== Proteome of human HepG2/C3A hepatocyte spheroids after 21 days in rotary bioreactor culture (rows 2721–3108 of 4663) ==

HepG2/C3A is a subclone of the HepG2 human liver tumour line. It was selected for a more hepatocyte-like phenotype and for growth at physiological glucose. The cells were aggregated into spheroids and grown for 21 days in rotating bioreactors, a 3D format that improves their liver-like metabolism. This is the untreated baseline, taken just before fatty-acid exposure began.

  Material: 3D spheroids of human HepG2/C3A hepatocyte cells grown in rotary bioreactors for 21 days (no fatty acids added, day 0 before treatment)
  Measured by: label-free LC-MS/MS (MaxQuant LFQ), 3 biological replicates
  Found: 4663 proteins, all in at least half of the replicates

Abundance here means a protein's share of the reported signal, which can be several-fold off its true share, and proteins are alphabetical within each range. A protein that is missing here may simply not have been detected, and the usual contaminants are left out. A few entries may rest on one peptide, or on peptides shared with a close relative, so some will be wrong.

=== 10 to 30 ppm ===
  AAMDC – Mth938 domain-containing protein
  AARSD1 – Alanyl-tRNA editing protein Aarsd1
  ABCC1 – Multidrug resistance-associated protein 1
  ACAD11 – Acyl-CoA dehydrogenase family member 11
  ACBD5 – Acyl-CoA-binding domain-containing protein 5
  ACTR10 – Actin-related protein 10
  AGFG2 – Arf-GAP domain and FG repeat-containing protein 2
  ALG1 – Chitobiosyldiphosphodolichol beta-mannosyltransferase
  ANAPC7 – Anaphase-promoting complex subunit 7
  AP1S1 – AP-1 complex subunit sigma-1A
  APIP – Methylthioribulose-1-phosphate dehydratase
  APOO – MICOS complex subunit MIC26
  APOOL – MICOS complex subunit MIC27
  APPL1 – DCC-interacting protein 13-alpha
  AQR – RNA helicase aquarius
  ARFGAP3 – ADP-ribosylation factor GTPase-activating protein 3
  ARG2 – Arginase-2, mitochondrial
  ARHGEF7 – Rho guanine nucleotide exchange factor 7
  ARL2 – ADP-ribosylation factor-like protein 2
  ARL2BP – ADP-ribosylation factor-like protein 2-binding protein
  ARPC5L – Actin-related protein 2/3 complex subunit 5-like protein
  ARSB – Arylsulfatase B
  ASF1A – Histone chaperone ASF1A
  ASH2L – Set1/Ash2 histone methyltransferase complex subunit ASH2
  ATP6AP1 – V-type proton ATPase subunit S1
  ATXN2 – Ataxin-2
  AURKA – Aurora kinase A
  BDH1 – D-beta-hydroxybutyrate dehydrogenase, mitochondrial
  BHMT – Betaine--homocysteine S-methyltransferase 1
  BOLA3 – BolA-like protein 3
  BRAT1 – Integrator complex assembly factor BRAT1
  BRK1 – Protein BRICK1
  BST2 – Bone marrow stromal antigen 2
  BUD31 – Protein BUD31 homolog
  C5orf22 – UPF0489 protein C5orf22
  C9orf78 – Splicing factor C9orf78
  CALCOCO2 – Calcium-binding and coiled-coil domain-containing protein 2
  CAPN7 – Calpain-7
  CASK – Peripheral plasma membrane protein CASK
  CCDC12 – Coiled-coil domain-containing protein 12
  CCDC25 – Coiled-coil domain-containing protein 25
  CCDC50 – Coiled-coil domain-containing protein 50
  CCDC51 – Mitochondrial potassium channel
  CCNK – Cyclin-K
  CD99 – CD99 antigen
  CDC27 – Cell division cycle protein 27 homolog
  CDC34 – Ubiquitin-conjugating enzyme E2 R1
  CDC73 – Parafibromin
  CDK2 – Cyclin-dependent kinase 2
  CERT1 – Ceramide transfer protein
  CFAP20 – Cilia- and flagella-associated protein 20
  CFI – Complement factor I
  CHAMP1 – Chromosome alignment-maintaining phosphoprotein 1
  CHCHD4 – Mitochondrial intermembrane space import and assembly protein 40
  CHD1L – Chromodomain-helicase-DNA-binding protein 1-like
  CHEK2 – Serine/threonine-protein kinase Chk2
  CHMP6 – Charged multivesicular body protein 6
  CLCC1 – Chloride channel CLIC-like protein 1
  CLNS1A – Methylosome subunit pICln
  CLPTM1L – Lipid scramblase CLPTM1L
  CMC1 – COX assembly mitochondrial protein homolog
  CNOT2 – CCR4-NOT transcription complex subunit 2
  CNOT7 – CCR4-NOT transcription complex subunit 7
  COA6 – Cytochrome c oxidase assembly factor 6 homolog
  COG3 – Conserved oligomeric Golgi complex subunit 3
  COG6 – Conserved oligomeric Golgi complex subunit 6
  COG7 – Conserved oligomeric Golgi complex subunit 7
  COIL – Coilin
  COMMD3 – COMM domain-containing protein 3
  COMMD8 – COMM domain-containing protein 8
  COMMD9 – COMM domain-containing protein 9
  COQ5 – 2-methoxy-6-polyprenyl-1,4-benzoquinol methylase, mitochondrial
  COX15 – Heme A synthase COX15
  CRELD2 – Protein disulfide isomerase CRELD2
  CRLF1 – Cytokine receptor-like factor 1
  CTH – Cystathionine gamma-lyase
  CTSH – Pro-cathepsin H
  CUL5 – Cullin-5
  CWC15 – Spliceosome-associated protein CWC15 homolog
  CWC27 – Spliceosome-associated protein CWC27 homolog
  CYP2W1 – Cytochrome P450 2W1
  D2HGDH – D-2-hydroxyglutarate dehydrogenase, mitochondrial
  DCAF1 – DDB1- and CUL4-associated factor 1
  DCP1A – mRNA-decapping enzyme 1A
  DCTD – Deoxycytidylate deaminase
  DCTN3 – Dynactin subunit 3
  DCUN1D1 – DCN1-like protein 1
  DDC – Aromatic-L-amino-acid decarboxylase
  DDX10 – Probable ATP-dependent RNA helicase DDX10
  DDX20 – Probable ATP-dependent RNA helicase DDX20
  DDX49 – Probable ATP-dependent RNA helicase DDX49
  DDX52 – Probable ATP-dependent RNA helicase DDX52
  DDX56 – Probable ATP-dependent RNA helicase DDX56
  DECR2 – Peroxisomal 2,4-dienoyl-CoA reductase [(3E)-enoyl-CoA-producing]
  DGAT1 – Diacylglycerol O-acyltransferase 1
  DHODH – Dihydroorotate dehydrogenase (quinone), mitochondrial
  DIMT1 – Dimethyladenosine transferase
  DPP9 – Dipeptidyl peptidase 9
  DR1 – Protein Dr1
  DSC2 – Desmocollin-2
  ECSIT – Evolutionarily conserved signaling intermediate in Toll pathway, mitochondrial
  EHD4 – EH domain-containing protein 4
  EIF2D – Eukaryotic translation initiation factor 2D
  EIF4E2 – Eukaryotic translation initiation factor 4E type 2
  ELMO2 – Engulfment and cell motility protein 2
  ELOA – Elongin-A
  ENPP3 – Ectonucleotide pyrophosphatase/phosphodiesterase family member 3
  EPS15 – Epidermal growth factor receptor substrate 15
  ERCC2 – General transcription and DNA repair factor IIH helicase subunit XPD
  ERRFI1 – ERBB receptor feedback inhibitor 1
  EXOC7 – Exocyst complex component 7
  FAM107B – Protein FAM107B
  FAM114A2 – Protein FAM114A2
  FAM50A – Protein FAM50A
  FAM8A1 – Protein FAM8A1
  FCGRT – IgG receptor FcRn large subunit p51
  FDX1 – Adrenodoxin, mitochondrial
  FGFR4 – Fibroblast growth factor receptor 4
  FMR1 – Fragile X messenger ribonucleoprotein 1
  FN3KRP – Ketosamine-3-kinase
  FNBP1L – Formin-binding protein 1-like
  FNTA – Protein farnesyltransferase/geranylgeranyltransferase type-1 subunit alpha
  GALK2 – N-acetylgalactosamine kinase
  GCLM – Glutamate--cysteine ligase regulatory subunit
  GDI1 – Rab GDP dissociation inhibitor alpha
  GGA2 – ADP-ribosylation factor-binding protein GGA2
  GINS3 – DNA replication complex GINS protein PSF3
  GIPC2 – PDZ domain-containing protein GIPC2
  GLT8D1 – Glycosyltransferase 8 domain-containing protein 1
  GLYR1 – Cytokine-like nuclear factor N-PAC
  GOPC – Golgi-associated PDZ and coiled-coil motif-containing protein
  GOSR1 – Golgi SNAP receptor complex member 1
  GOSR2 – Golgi SNAP receptor complex member 2
  GPATCH4 – G patch domain-containing protein 4
  GPD1L – Glycerol-3-phosphate dehydrogenase 1-like protein
  GPN1 – GPN-loop GTPase 1
  GSDMD – Gasdermin-D
  GSDME – Gasdermin-E
  GSK3A – Glycogen synthase kinase-3 alpha
  GTF2E2 – Transcription initiation factor IIE subunit beta
  GTPBP6 – Putative GTP-binding protein 6
  GYS1 – Glycogen [starch] synthase, muscle
  HAAO – 3-hydroxyanthranilate 3,4-dioxygenase
  HARS2 – Histidine--tRNA ligase, mitochondrial
  HCCS – Holocytochrome c-type synthase
  HDHD2 – Haloacid dehalogenase-like hydrolase domain-containing protein 2
  HDHD3 – Haloacid dehalogenase-like hydrolase domain-containing protein 3
  HIP1R – Huntingtin-interacting protein 1-related protein
  HMGN1 – Non-histone chromosomal protein HMG-14
  HSPA13 – Heat shock 70 kDa protein 13
  IER3IP1 – Immediate early response 3-interacting protein 1
  IGBP1 – Immunoglobulin-binding protein 1
  IGFBP1 – Insulin-like growth factor-binding protein 1
  IMP4 – U3 small nucleolar ribonucleoprotein protein IMP4
  IMPDH1 – Inosine-5'-monophosphate dehydrogenase 1
  INPP1 – Inositol polyphosphate 1-phosphatase
  IREB2 – Iron-responsive element-binding protein 2
  IRF3 – Interferon regulatory factor 3
  ITGB2 – Integrin beta-2
  ITGB5 – Integrin beta-5
  KANK1 – KN motif and ankyrin repeat domain-containing protein 1
  KCT2 – Keratinocyte-associated transmembrane protein 2
  KIAA0319L – Dyslexia-associated protein KIAA0319-like protein
  KIF15 – Kinesin-like protein KIF15
  KIF2A – Kinesin-like protein KIF2A
  KIFC1 – Kinesin-like protein KIFC1
  KRI1 – Protein KRI1 homolog
  KRR1 – KRR1 small subunit processome component homolog
  KYAT3 – Kynurenine--oxoglutarate transaminase 3
  LANCL2 – LanC-like protein 2
  LCMT1 – Leucine carboxyl methyltransferase 1
  LDAH – Lipid droplet-associated hydrolase
  LEMD3 – Inner nuclear membrane protein Man1
  LIN28B – Protein lin-28 homolog B
  LPCAT1 – Lysophosphatidylcholine acyltransferase 1
  LPCAT3 – Lysophospholipid acyltransferase 5
  LRRC1 – Leucine-rich repeat-containing protein 1
  LSM1 – U6 snRNA-associated Sm-like protein LSm1
  LSM14A – Protein LSM14 homolog A
  MALSU1 – Mitochondrial assembly of ribosomal large subunit protein 1
  MAN2B1 – Lysosomal alpha-mannosidase
  MAPK3 – Mitogen-activated protein kinase 3
  MARS2 – Methionine--tRNA ligase, mitochondrial
  ME2 – NAD-dependent malic enzyme, mitochondrial
  METTL3 – N(6)-adenosine-methyltransferase catalytic subunit METTL3
  MMTAG2 – Multiple myeloma tumor-associated protein 2
  MOB1A – MOB kinase activator 1A
  MORF4L1 – Mortality factor 4-like protein 1
  MORF4L2 – Mortality factor 4-like protein 2
  MPG – DNA-3-methyladenine glycosylase
  MPP7 – MAGUK p55 subfamily member 7
  MRI1 – Methylthioribose-1-phosphate isomerase
  MRPL18 – Large ribosomal subunit protein uL18m
  MRPL2 – Large ribosomal subunit protein uL2m
  MRPL24 – Large ribosomal subunit protein uL24m
  MRPL27 – Large ribosomal subunit protein bL27m
  MRPL3 – Large ribosomal subunit protein uL3m
  MRPL48 – Large ribosomal subunit protein mL48
  MRPL54 – Large ribosomal subunit protein mL54
  MRPS14 – Small ribosomal subunit protein uS14m
  MRPS5 – Small ribosomal subunit protein uS5m
  MRRF – Ribosome-recycling factor, mitochondrial
  MT-CYB – Cytochrome b
  MT-ND4 – NADH-ubiquinone oxidoreductase chain 4
  MT1F – Metallothionein-1F
  MTA1 – Metastasis-associated protein MTA1
  MTARC1 – Mitochondrial amidoxime-reducing component 1
  MTFP1 – Mitochondrial fission process protein 1
  MTHFS – 5-formyltetrahydrofolate cyclo-ligase
  MTIF2 – Translation initiation factor IF-2, mitochondrial
  MTMR12 – Myotubularin-related protein 12
  MTPAP – Poly(A) RNA polymerase, mitochondrial
  MYLK – Myosin light chain kinase, smooth muscle
  NACC1 – Nucleus accumbens-associated protein 1
  NBAS – NBAS subunit of NRZ tethering complex
  NCBP2 – Nuclear cap-binding protein subunit 2
  NDUFAF4 – NADH dehydrogenase [ubiquinone] 1 alpha subcomplex assembly factor 4
  NDUFAF7 – Protein arginine methyltransferase NDUFAF7, mitochondrial
  NECTIN2 – Nectin-2
  NFXL1 – NF-X1-type zinc finger protein NFXL1
  NHEJ1 – Non-homologous end-joining factor 1
  NIBAN2 – Protein Niban 2
  NIPBL – Nipped-B-like protein
  NIT1 – Deaminated glutathione amidase
  NT5C – 5'(3')-deoxyribonucleotidase, cytosolic type
  NT5C3A – Cytosolic 5'-nucleotidase 3A
  NUDCD3 – NudC domain-containing protein 3
  NUDT16L1 – Tudor-interacting repair regulator protein
  NUDT9 – ADP-ribose pyrophosphatase, mitochondrial
  NUMB – Protein numb homolog
  OBSL1 – Obscurin-like protein 1
  ODR4 – Protein odr-4 homolog
  ORM2 – Alpha-1-acid glycoprotein 2
  OVCA2 – Esterase OVCA2
  PARD3 – Partitioning defective 3 homolog
  PARN – Poly(A)-specific ribonuclease PARN
  PAWR – PRKC apoptosis WT1 regulator protein
  PDE4DIP – Myomegalin
  PDLIM2 – PDZ and LIM domain protein 2
  PDLIM7 – PDZ and LIM domain protein 7
  PEF1 – Peflin
  PFKFB4 – 6-phosphofructo-2-kinase/fructose-2,6-bisphosphatase 4
  PIAS4 – E3 SUMO-protein ligase PIAS4
  PIGS – GPI-anchor transamidase component PIGS
  PKN2 – Serine/threonine-protein kinase N2
  PLBD2 – Putative phospholipase B-like 2
  PLK1 – Serine/threonine-protein kinase PLK1
  PLLP – Plasmolipin
  PM20D2 – Xaa-Arg dipeptidase
  POLB – DNA polymerase beta
  POLE3 – DNA polymerase epsilon subunit 3
  POLR2G – DNA-directed RNA polymerase II subunit RPB7
  PPIL4 – Peptidyl-prolyl cis-trans isomerase-like 4
  PPM1A – Protein phosphatase 1A
  PPP2R1B – Serine/threonine-protein phosphatase 2A 65 kDa regulatory subunit A beta isoform
  PPP3R1 – Calcineurin subunit B type 1
  PPP4R1 – Serine/threonine-protein phosphatase 4 regulatory subunit 1
  PPP4R3A – Serine/threonine-protein phosphatase 4 regulatory subunit 3A
  PPP6C – Serine/threonine-protein phosphatase 6 catalytic subunit
  PRIM2 – DNA primase large subunit
  PRKAG1 – 5'-AMP-activated protein kinase subunit gamma-1
  PRKCI – Protein kinase C iota type
  PRPF38A – Pre-mRNA-splicing factor 38A
  PRPS2 – Ribose-phosphate pyrophosphokinase 2
  PTBP3 – Polypyrimidine tract-binding protein 3
  PTER – N-acetyltaurine hydrolase
  PTK2 – Focal adhesion kinase 1
  QTRT2 – Queuine tRNA-ribosyltransferase accessory subunit 2
  RABEP2 – Rab GTPase-binding effector protein 2
  RABGGTB – Geranylgeranyl transferase type-2 subunit beta
  RAP2B – Ras-related protein Rap-2b
  RBKS – Ribokinase
  RBM19 – Probable RNA-binding protein 19
  RBM3 – RNA-binding protein 3
  RBM33 – RNA-binding protein 33
  RBPMS – RNA-binding protein with multiple splicing
  RELN – Reelin
  RETSAT – All-trans-retinol 13,14-reductase
  RGN – Regucalcin
  RHEB – GTP-binding protein Rheb
  RHOB – Rho-related GTP-binding protein RhoB
  RIC8A – Chaperone Ric-8A
  RIMOC1 – RAB7A-interacting MON1-CCZ1 complex subunit 1
  RING1 – E3 ubiquitin-protein ligase RING1
  RNASEH2A – Ribonuclease H2 subunit A
  RNF2 – E3 ubiquitin-protein ligase RING2
  RNF214 – RING finger protein 214
  ROBO1 – Roundabout homolog 1
  RPRD2 – Regulation of nuclear pre-mRNA domain-containing protein 2
  RRP36 – Ribosomal RNA processing protein 36 homolog
  RSBN1L – Lysine-specific demethylase RSBN1L
  RSL24D1 – Probable ribosome biogenesis protein RLP24
  RTF1 – RNA polymerase-associated protein RTF1 homolog
  SAP30BP – SAP30-binding protein
  SCAMP1 – Secretory carrier-associated membrane protein 1
  SCLY – Selenocysteine lyase
  SCO1 – Protein SCO1 homolog, mitochondrial
  SCRN2 – Secernin-2
  SCYL2 – SCY1-like protein 2
  SDAD1 – Protein SDA1 homolog
  SDHD – Succinate dehydrogenase [ubiquinone] cytochrome b small subunit, mitochondrial
  SEC62 – Translocation protein SEC62
  SEPTIN10 – Septin-10
  SEPTIN8 – Septin-8
  SERPINF1 – Pigment epithelium-derived factor
  SFXN2 – Sideroflexin-2
  SGSH – N-sulphoglucosamine sulphohydrolase
  SH3GLB1 – Endophilin-B1
  SLC11A2 – Natural resistance-associated macrophage protein 2
  SLC25A20 – Mitochondrial carnitine/acylcarnitine carrier protein
  SLC25A22 – Mitochondrial glutamate carrier 1
  SLC27A2 – Long-chain fatty acid transport protein 2
  SLC27A4 – Long-chain fatty acid transport protein 4
  SLC30A7 – Zinc transporter 7
  SLC31A1 – High affinity copper uptake protein 1
  SLC35B2 – Adenosine 3'-phospho 5'-phosphosulfate transporter 1
  SLC38A3 – Sodium-coupled neutral amino acid transporter 3
  SLC44A1 – Choline transporter-like protein 1
  SLC6A11 – Sodium- and chloride-dependent GABA transporter 3
  SLC7A2 – Cationic amino acid transporter 2
  SLMAP – Sarcolemmal membrane-associated protein
  SMIM1 – Small integral membrane protein 1
  SMN1 – Survival motor neuron protein
  SNX12 – Sorting nexin-12
  SOAT1 – Sterol O-acyltransferase 1
  SOWAHC – Ankyrin repeat domain-containing protein SOWAHC
  SPG7 – Mitochondrial inner membrane m-AAA protease component paraplegin
  SPOUT1 – 28S rRNA (uridine-N(3))-methyltransferase
  SPRYD4 – SPRY domain-containing protein 4
  SRA1 – Steroid receptor RNA activator 1
  SRP19 – Signal recognition particle 19 kDa protein
  SRSF4 – Serine/arginine-rich splicing factor 4
  STAMBP – STAM-binding protein
  STRBP – Spermatid perinuclear RNA-binding protein
  STXBP3 – Syntaxin-binding protein 3
  SUGP1 – SURP and G-patch domain-containing protein 1
  SUGP2 – SURP and G-patch domain-containing protein 2
  SULT1C2 – Sulfotransferase 1C2
  SUOX – Sulfite oxidase, mitochondrial
  TAB1 – TGF-beta-activated kinase 1 and MAP3K7-binding protein 1
  TACC3 – Transforming acidic coiled-coil-containing protein 3
  TARS2 – Threonine--tRNA ligase, mitochondrial
  TBC1D13 – TBC1 domain family member 13
  TBC1D5 – TBC1 domain family member 5
  TDP2 – Tyrosyl-DNA phosphodiesterase 2
  TGFBR3 – Transforming growth factor beta receptor type 3
  TGM2 – Protein-glutamine gamma-glutamyltransferase 2
  THOC7 – THO complex subunit 7
  TIA1 – Cytotoxic granule associated RNA binding protein TIA1
  TIMM10 – Mitochondrial import inner membrane translocase subunit Tim10
  TK1 – Thymidine kinase, cytosolic
  TMA16 – Translation machinery-associated protein 16
  TMEM120A – Transmembrane protein 120A
  TMEM201 – Transmembrane protein 201
  TMEM33 – Transmembrane protein 33
  TMEM41B – Transmembrane protein 41B
  TRAPPC3 – Trafficking protein particle complex subunit 3
  TRIM33 – E3 ubiquitin-protein ligase TRIM33
  TRIP10 – Cdc42-interacting protein 4
  TRRAP – Transformation/transcription domain-associated protein
  TSPAN6 – Tetraspanin-6
  TTC27 – Tetratricopeptide repeat protein 27
  TUBGCP2 – Gamma-tubulin complex component 2
  TXNRD2 – Thioredoxin reductase 2, mitochondrial
  UBE2C – Ubiquitin-conjugating enzyme E2 C
  UBL4A – Ubiquitin-like protein 4A
  UFSP2 – Ufm1-specific protease 2
  UPF2 – Regulator of nonsense transcripts 2
  USP34 – Ubiquitin carboxyl-terminal hydrolase 34
  VAC14 – Protein VAC14 homolog
  VKORC1L1 – Vitamin K epoxide reductase complex subunit 1-like protein 1
  VPS13C – Intermembrane lipid transfer protein VPS13C
  VPS28 – Vacuolar protein sorting-associated protein 28 homolog
  WASHC5 – WASH complex subunit 5
  WDR11 – WD repeat-containing protein 11
  WDR4 – tRNA (guanine-N(7)-)-methyltransferase non-catalytic subunit WDR4
  WDR82 – WD repeat-containing protein 82
  WRNIP1 – ATPase WRNIP1
  WTAP – Pre-mRNA-splicing regulator WTAP
  XAB2 – Pre-mRNA-splicing factor SYF1
  XPO4 – Exportin-4
  YIF1A – Protein YIF1A
  YIPF3 – Protein YIPF3
  ZC3HC1 – Zinc finger C3HC-type protein 1
  ZGPAT – Zinc finger CCCH-type with G patch domain-containing protein
  ZMAT2 – Zinc finger matrin-type protein 2
  ZMYND8 – MYND-type zinc finger-containing chromatin reader ZMYND8
  ZNF638 – Zinc finger protein 638